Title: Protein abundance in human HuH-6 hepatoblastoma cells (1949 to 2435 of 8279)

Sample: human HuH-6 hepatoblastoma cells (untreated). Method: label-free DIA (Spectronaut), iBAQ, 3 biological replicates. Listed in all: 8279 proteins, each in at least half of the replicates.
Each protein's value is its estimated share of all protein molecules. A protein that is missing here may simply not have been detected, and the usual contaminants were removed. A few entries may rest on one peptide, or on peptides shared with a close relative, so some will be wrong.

gene,accession,amount (ppm)
COPS5,Q92905,39
ZRANB2,O95218,39
AKR1C3,P42330,39
SEPTIN8,Q92599,39
MIEF1,L0R8F8,39
MRPS31,Q92665,39
FBXO22,Q8NEZ5,39
ERMP1,Q7Z2K6,39
NUP210,Q8TEM1,39
TMED7,Q9Y3B3,39
SKIC8,Q9GZS3,39
SLC12A2,P55011,39
ASRGL1,Q7L266,39
SIL1,Q9H173,39
NUCB1,Q02818,39
MAP2K1,Q02750,39
CREG1,O75629,39
ADK,P55263,39
EIF2B3,Q9NR50,38
P3H1,Q32P28,38
NRAS,P01111,38
SH3GLB2,Q9NR46,38
PSMG2,Q969U7,38
EDC3,Q96F86,38
CAT,P04040,38
VAMP3,Q15836,38
ARGLU1,Q9NWB6,38
KYAT3,Q6YP21,38
SUCLA2,Q9P2R7,38
NUP54,Q7Z3B4,38
ALDH1L1,O75891,38
PDHX,O00330,38
GABARAPL2,P60520,38
CCDC134,Q9H6E4,38
UBTF,P17480,38
RPA2,P15927,38
WASHC3,Q9Y3C0,38
CPT2,P23786,38
OGFR,Q9NZT2,38
TFB1M,Q8WVM0,38
PSIP1,O75475,38
NPLOC4,Q8TAT6,37
ARID3B,Q8IVW6,37
AGRN,O00468,37
DNAJC19,Q96DA6,37
DRG2,P55039,37
MMP14,P50281,37
NOLC1,Q14978,37
COMT,P21964,37
NCBP1,Q09161,37
WASF2,Q9Y6W5,37
FLII,Q13045,37
YTHDF2,Q9Y5A9,37
EHD4,Q9H223,37
SUPT4H1,P63272,37
NDUFA10,O95299,37
DYNLL2,Q96FJ2,37
IFT27,Q9BW83,37
MOV10,Q9HCE1,37
NDUFV2,P19404,37
COPS3,Q9UNS2,37
KPNA6,O60684,37
RPP30,P78346,37
MRPL14,Q6P1L8,37
SELENBP1,Q13228,37
SMAD1,Q15797,37
AP1B1,Q10567,37
LUZP1,Q86V48,37
GPR108,Q9NPR9,37
PDCD11,Q14690,37
TIMM9,Q9Y5J7,37
SNX1,Q13596,37
RPS6KA3,P51812,37
LRRC40,Q9H9A6,37
GNAI2,P04899,37
MAPK14,Q16539,37
ZNF706,Q9Y5V0,37
TCEA3,O75764,37
SCD,O00767,37
PDCL3,Q9H2J4,36
ANLN,Q9NQW6,36
KATNA1,O75449,36
DNPEP,Q9ULA0,36
MTFP1,Q9UDX5,36
CSTF2,P33240,36
MRPL22,Q9NWU5,36
NIF3L1,Q9GZT8,36
DDRGK1,Q96HY6,36
PDZK1,Q5T2W1,36
PPA2,Q9H2U2,36
ESYT2,A0FGR8,36
SEC23IP,Q9Y6Y8,36
PLIN2,Q99541,36
POLR2C,P19387,36
ALG1,Q9BT22,36
DUSP9,Q99956,36
GFPT2,O94808,36
EHHADH,Q08426,36
STS,P08842,36
PUS1,Q9Y606,36
CASP8,Q14790,36
VAV2,P52735,36
AURKA,O14965,35
AP3M1,Q9Y2T2,35
TPP1,O14773,35
HELLS,Q9NRZ9,35
CYFIP1,Q7L576,35
NXF1,Q9UBU9,35
PPP2R5D,Q14738,35
RAB8A,P61006,35
SPTLC1,O15269,35
SERPINB9,P50453,35
YIF1B,Q5BJH7,35
NAE1,Q13564,35
NSUN5,Q96P11,35
P3H3,Q8IVL6,35
PITRM1,Q5JRX3,35
DDX52,Q9Y2R4,35
MRPL53,Q96EL3,35
RPF2,Q9H7B2,35
MRPL9,Q9BYD2,35
ACAD9,Q9H845,35
EDC4,Q6P2E9,35
NLN,Q9BYT8,35
PTRH2,Q9Y3E5,35
CMAS,Q8NFW8,35
CYRIB,Q9NUQ9,35
PREB,Q9HCU5,35
DPP4,P27487,35
ATP6AP1,Q15904,35
NFKB2,Q00653,35
RCC1L,Q96I51,35
RBM10,P98175,35
TSNAX,Q99598,35
CHMP4A,Q9BY43,35
NUDT16L1,Q9BRJ7,35
AFG2A,Q8NB90,35
DARS2,Q6PI48,35
SCARB1,Q8WTV0,35
PPIL3,Q9H2H8,35
BUD23,O43709,35
RRP9,O43818,35
UBE2R2,Q712K3,35
PBXIP1,Q96AQ6,35
HCFC1,P51610,35
NDUFS6,O75380,35
EIF2B2,P49770,35
MAT2B,Q9NZL9,35
SPARC,P09486,35
PHLDA1,Q8WV24,35
NUP155,O75694,35
CDKN2A,P42771,35
FAM3C,Q92520,34
NDUFB6,O95139,34
CHDH,Q8NE62,34
SARS2,Q9NP81,34
SEC63,Q9UGP8,34
AAR2,Q9Y312,34
RABIF,P47224,34
MRPS15,P82914,34
MRPL1,Q9BYD6,34
IWS1,Q96ST2,34
DDX39A,O00148,34
MARCKSL1,P49006,34
SIGMAR1,Q99720,34
DR1,Q01658,34
MAN2A1,Q16706,34
FN3K,Q9H479,34
DHX30,Q7L2E3,34
AFG3L2,Q9Y4W6,34
AARSD1,Q9BTE6,34
SRA1,Q9HD15,34
DNAJC10,Q8IXB1,34
PTPN11,Q06124,34
MAIP1,Q8WWC4,34
UBE2T,Q9NPD8,34
MLF2,Q15773,34
SON,P18583,34
NUP58,Q9BVL2,34
FAM136A,Q96C01,34
VKORC1L1,Q8N0U8,34
WDR82,Q6UXN9,34
RBBP9,O75884,34
STAT3,P40763,34
HMGN1,P05114,34
PREP,P48147,34
IMPA1,P29218,34
NDUFAF4,Q9P032,33
MTHFD1L,Q6UB35,33
NUDCD2,Q8WVJ2,33
NECAP1,Q8NC96,33
DNAJC2,Q99543,33
COPG2,Q9UBF2,33
SMARCB1,Q12824,33
NDUFS8,O00217,33
HSPA14,Q0VDF9,33
TOM1,O60784,33
PRPSAP2,O60256,33
MRPL3,P09001,33
CEBPZ,Q03701,33
APOO,Q9BUR5,33
CCDC50,Q8IVM0,33
GCDH,Q92947,33
UBE2V2,Q15819,33
RPS19BP1,Q86WX3,33
NUP98,P52948,33
FABP3,P05413,33
NIPSNAP3A,Q9UFN0,33
RNF169,Q8NCN4,33
PRPF31,Q8WWY3,33
ATP2B1,P20020,33
EXOSC10,Q01780,33
ACSL4,O60488,33
NECTIN2,Q92692,33
PDZD11,Q5EBL8,33
NDUFC2,O95298,33
PLBD2,Q8NHP8,33
NOSIP,Q9Y314,33
GPC3,P51654,33
HMGCS2,P54868,33
ATP6V1B2,P21281,33
GPX8,Q8TED1,33
NLRP2,Q9NX02,33
PCYT1B,Q9Y5K3,33
TOR1AIP2,Q8NFQ8,33
SUPT5H,O00267,33
RNASEH2C,Q8TDP1,33
NUP107,P57740,32
MRPL44,Q9H9J2,32
GTF2B,Q00403,32
TM9SF3,Q9HD45,32
MEMO1,Q9Y316,32
PITPNA,Q00169,32
TMEM41B,Q5BJD5,32
NT5C,Q8TCD5,32
NFS1,Q9Y697,32
OPA1,O60313,32
CRIPT,Q9P021,32
SDF2L1,Q9HCN8,32
SH3PXD2B,A1X283,32
CBR3,O75828,32
SGTA,O43765,32
ATP5IF1,Q9UII2,32
AACS,Q86V21,32
CSNK1D,P48730,32
ATP6V0D1,P61421,32
GOSR1,O95249,32
TOR1AIP1,Q5JTV8,32
PPM1B,O75688,32
NUP62,P37198,32
TRIP10,Q15642,32
FAM120A,Q9NZB2,32
CARM1,Q86X55,32
NIT1,Q86X76,32
PRKCD,Q05655,32
USP39,Q53GS9,32
WDR43,Q15061,32
PAM16,Q9Y3D7,32
SDF2,Q99470,32
HSPBP1,Q9NZL4,32
ITGA2,P17301,32
SHMT1,P34896,32
PAF1,Q8N7H5,32
SGPL1,O95470,32
KPNA1,P52294,32
UBA5,Q9GZZ9,32
VPS25,Q9BRG1,32
TNS3,Q68CZ2,31
RNASEH2A,O75792,31
NUP153,P49790,31
ARFIP2,P53365,31
DIS3,Q9Y2L1,31
CHID1,Q9BWS9,31
EIF2B5,Q13144,31
NUBP1,P53384,31
ATL3,Q6DD88,31
NUP133,Q8WUM0,31
TRA2A,Q13595,31
GTF2F1,P35269,31
CCS,O14618,31
NDUFAB1,O14561,31
TRIR,Q9BQ61,31
RPAP3,Q9H6T3,31
POGLUT1,Q8NBL1,31
CASP3,P42574,31
TRIM71,Q2Q1W2,31
SELENOI,Q9C0D9,31
YTHDF1,Q9BYJ9,31
HDGFL2,Q7Z4V5,31
NT5DC1,Q5TFE4,31
PPIG,Q13427,31
TJP1,Q07157,31
POGLUT3,Q7Z4H8,31
GPKOW,Q92917,31
DDX24,Q9GZR7,31
NFYA,P23511,31
RRP15,Q9Y3B9,31
UNC45A,Q9H3U1,31
RFC3,P40938,31
PAXX,Q9BUH6,31
RAB35,Q15286,31
NCAPH,Q15003,31
NECAP2,Q9NVZ3,31
MRPS24,Q96EL2,31
NRDC,O43847,31
ESF1,Q9H501,31
SH3BP4,Q9P0V3,31
AHCYL2,Q96HN2,31
ABT1,Q9ULW3,31
BPHL,Q86WA6,31
MRPL34,Q9BQ48,31
FERMT2,Q96AC1,31
SERPINB8,P50452,30
PACSIN3,Q9UKS6,30
PICALM,Q13492,30
DDC,P20711,30
RPLP0P6,Q8NHW5,30
CNP,P09543,30
COL18A1,P39060,30
NDUFB1,O75438,30
RANBP3,Q9H6Z4,30
RAP2C,Q9Y3L5,30
PPIC,P45877,30
THUMPD3,Q9BV44,30
CLTA,P09496,30
SRI,P30626,30
FKBP8,Q14318,30
ACSS2,Q9NR19,30
RBM4,Q9BWF3,30
ELP1,O95163,30
MRPL27,Q9P0M9,30
SART1,O43290,30
MVK,Q03426,30
GOLM1,Q8NBJ4,30
FTCD,O95954,30
SNAP23,O00161,30
OSTF1,Q92882,30
LSM14B,Q9BX40,30
ZNF444,Q8N0Y2,30
USP9X,Q93008,30
RTL8C,A6ZKI3,30
AAAS,Q9NRG9,30
HIBCH,Q6NVY1,30
ZPR1,O75312,30
LAS1L,Q9Y4W2,30
FADD,Q13158,30
NUP214,P35658,30
RBM28,Q9NW13,30
RIDA,P52758,30
MRPL54,Q6P161,30
ACACA,Q13085,30
SALL4,Q9UJQ4,30
ADPGK,Q9BRR6,30
IMP3,Q9NV31,30
C9orf78,Q9NZ63,30
PIN1,Q13526,30
GSDMD,P57764,30
GNA13,Q14344,30
HDDC2,Q7Z4H3,30
RRP1,P56182,30
SLC16A1,P53985,30
DPYSL5,Q9BPU6,30
TPD52,P55327,30
SPOUT1,Q5T280,30
AAMP,Q13685,30
RPIA,P49247,30
NELFA,Q9H3P2,30
IPO9,Q96P70,30
COA6,Q5JTJ3,30
TACC3,Q9Y6A5,30
TMEM230,Q96A57,30
FKBP9,O95302,30
SMARCE1,Q969G3,30
RSL24D1,Q9UHA3,30
DERL1,Q9BUN8,29
LARP4B,Q92615,29
PUDP,Q08623,29
ACADSB,P45954,29
CYB5R1,Q9UHQ9,29
KDM1A,O60341,29
GPX7,Q96SL4,29
PRPSAP1,Q14558,29
TSSC4,Q9Y5U2,29
SNTB1,Q13884,29
CSTF3,Q12996,29
CFAP20,Q9Y6A4,29
XRCC1,P18887,29
SULT2A1,Q06520,29
BPNT2,Q9NX62,29
TRMT61A,Q96FX7,29
STXBP2,Q15833,29
CTPS2,Q9NRF8,29
THBS1,P07996,29
NOL9,Q5SY16,29
SFXN3,Q9BWM7,29
CUL2,Q13617,29
PPL,O60437,29
VAMP8,Q9BV40,29
NIBAN2,Q96TA1,29
IRF2BP2,Q7Z5L9,29
NDUFA11,Q86Y39,29
MRPL21,Q7Z2W9,29
TUSC2,O75896,29
RRAS,P10301,29
CRNKL1,Q9BZJ0,29
PUM1,Q14671,29
KIAA1143,Q96AT1,29
RFK,Q969G6,29
NUDCD3,Q8IVD9,29
MFGE8,Q08431,29
UBXN4,Q92575,29
AURKB,Q96GD4,29
ABI1,Q8IZP0,29
DCTN4,Q9UJW0,29
DDX50,Q9BQ39,29
NUDT1,P36639,29
HK1,P19367,29
MBD3,O95983,28
POLR1E,Q9GZS1,28
SLK,Q9H2G2,28
SH3BGRL2,Q9UJC5,28
CYP27A1,Q02318,28
SPINT2,O43291,28
SHPK,Q9UHJ6,28
HSPA4L,O95757,28
DCAF13,Q9NV06,28
DNMT1,P26358,28
THOC1,Q96FV9,28
SERPINB6,P35237,28
SPAG7,O75391,28
HDAC2,Q92769,28
TBRG4,Q969Z0,28
CST4,P01036,28
QKI,Q96PU8,28
TST,Q16762,28
ZNF692,Q9BU19,28
NDUFB5,O43674,28
COL2A1,P02458,28
CHTOP,Q9Y3Y2,28
FDFT1,P37268,28
SLC7A5,Q01650,28
KIF2A,O00139,28
SLC25A22,Q9H936,28
SLC67A1,Q96BI1,28
POLD1,P28340,28
PBK,Q96KB5,28
FAM107B,Q9H098,28
DNAAF5,Q86Y56,28
SCRIB,Q14160,28
RAB43,Q86YS6,28
FLOT2,Q14254,28
CD63,P08962,28
PLP1,P60201,28
GYG1,P46976,28
PMM1,Q92871,28
UBE2G2,P60604,28
SRRM1,Q8IYB3,28
BPNT1,O95861,28
MRPL48,Q96GC5,27
TEX30,Q5JUR7,27
ATP6V1C1,P21283,27
AKR1C2,P52895,27
POLR2G,P62487,27
MTA2,O94776,27
RUFY1,Q96T51,27
MTIF2,P46199,27
TBL2,Q9Y4P3,27
MRS2,Q9HD23,27
LRRC1,Q9BTT6,27
SAR1B,Q9Y6B6,27
OGFOD1,Q8N543,27
RBM47,A0AV96,27
UBA3,Q8TBC4,27
RPS6KA1,Q15418,27
USP15,Q9Y4E8,27
ATP5PF,P18859,27
WDR55,Q9H6Y2,27
MFAP1,P55081,27
TATDN1,Q6P1N9,27
RAMAC,Q9BTL3,27
RBM22,Q9NW64,27
CUL3,Q13618,27
GLYR1,Q49A26,27
RRAS2,P62070,27
CCDC106,Q9BWC9,27
KIF4A,O95239,27
NLE1,Q9NVX2,27